# Lcor (Ligand-dependent corepressor), Mus musculus

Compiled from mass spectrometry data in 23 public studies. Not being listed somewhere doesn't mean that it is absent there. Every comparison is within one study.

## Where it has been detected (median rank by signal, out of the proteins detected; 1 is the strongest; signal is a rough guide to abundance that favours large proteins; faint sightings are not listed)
• ML-1 cells  no. 3000 of 7000 (1 study)
• bone marrow inflammatory monocytes  no. 3000 of 6700 (1 study)
• intestinal crypts  no. 2500 of 4100 (1 study)
• CD4+ T cells  no. 3700 of 7100 (1 study)
• embryonic stem cells  no. 3700 of 6800 (3 studies, 3200 to 4700)
• pancreatic cancer organoids  no. 3500 of 5100 (1 study)
• blood progenitor cells  no. 4500 of 8300 (1 study)
• Ba/F3 cells  no. 3900 of 5700 (1 study)
• pluripotent stem cells  no. 4400 of 7000 (1 study)
• NIH-3T3 cells  no. 4700 of 6800 (1 study)
• colon epithelial cells  no. 4800 of 6800 (1 study)

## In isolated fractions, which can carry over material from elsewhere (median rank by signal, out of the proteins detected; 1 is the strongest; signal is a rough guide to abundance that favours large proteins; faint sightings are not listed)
• embryonic stem cells, chromatin  no. 1400 of 5400 (2 studies, 510 to 2200)
• pluripotent stem cells, chromatin  no. 1700 of 5600 (1 study)

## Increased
• primary B cells from mouse lymph nodes; activated vs naive: quantified only in Activated control (n=3)
• mouse Hepa1-6 hepatoma cells; 6-AN/Cys@ZIF-8 (24 h) vs untreated: 2x (n=4)

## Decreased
• mouse embryonic stem cells (E14TG2a) differentiated towards epiblast-like cells; 72 h of epiblast-like cell induction vs untreated: 2.5x (n=4)
• sorted male germ cells from mouse testis; zygotene vs leptotene spermatocytes: 1.7x (n=3)

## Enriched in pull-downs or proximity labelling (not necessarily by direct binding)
• streptavidin pull-downs after antibody-targeted ProtA-Turbo biotinylation in mouse embryonic stem cells; H3K9me3-targeted ProtA-Turbo vs IgG-targeted control, in Suv39h wild-type cells: 3.1x (n=2)
• streptavidin pull-downs after antibody-targeted ProtA-Turbo biotinylation in mouse embryonic stem cells; H3K9me3-targeted ProtA-Turbo vs IgG-targeted control, in Suv39h1/2 double knockout cells: 2.7x (n=3)
• anti-FLAG pull-downs from nuclear extracts of mouse embryonic stem cells; Flag-SUZ12-L pull-down vs untagged Suz12 knockout: quantified only in SUZ12-L rescue (n=3)
• anti-FLAG pull-downs from nuclear extracts of mouse embryonic stem cells; Flag-SUZ12-S pull-down vs untagged Suz12 knockout: quantified only in SUZ12-S rescue (n=3)
• immunoprecipitations from nuclear extracts of mouse E14 embryonic stem cells; anti-SUZ12 IP vs IgG control IP: 2700x (n=3)
• anti-FLAG pull-downs from testis nuclear extracts of adult mice; Flag-EZH1 pull-down vs untagged control: quantified only in EZH1-Flag (n=3)
• anti-FLAG pull-downs from testis nuclear extracts of adult mice; Flag-EZH2 pull-down vs untagged control: quantified only in EZH2-Flag (n=2)
• anti-EED pull-downs from mouse trophoblast stem cells; EED pull-down from wild-type vs Eed knockout cells: quantified only in wild type (n=3)

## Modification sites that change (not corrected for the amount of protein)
• S37 phosphorylation (UID107242): mouse IB10 embryonic stem cells; 0.1 Gy X-rays vs unirradiated, 0.5 h after irradiation: 2x higher (n=6)
• S37 phosphorylation (UID107242): mouse IB10 embryonic stem cells; 1 Gy X-rays vs unirradiated, 4 h after irradiation: 2.8x higher (n=6)
• S42 phosphorylation (UID107243): mouse IB10 embryonic stem cells; 0.1 Gy X-rays vs unirradiated, 0.5 h after irradiation: 2x higher (n=6)
• S42 phosphorylation (UID107243): mouse IB10 embryonic stem cells; 1 Gy X-rays vs unirradiated, 4 h after irradiation: 2.8x higher (n=6)